# F1NG23 Uncharacterized protein in Gallus gallus

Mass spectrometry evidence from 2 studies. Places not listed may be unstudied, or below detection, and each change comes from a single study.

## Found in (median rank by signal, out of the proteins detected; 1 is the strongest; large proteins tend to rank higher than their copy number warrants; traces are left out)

• midbrain — no. 2400 of 5800 (1 study)
• chondrogenic micromass culture — no. 3400 of 5900 (1 study)

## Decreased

• chondrogenic micromass cultures from chicken embryonic limb bud chondroprogenitor cells; day 15 vs day 1 of chondrogenic culture: quantified only in Day 1 (n=3)
• chondrogenic micromass cultures from chicken embryonic limb bud chondroprogenitor cells; day 6 vs day 1 of chondrogenic culture: 1.6x (n=3)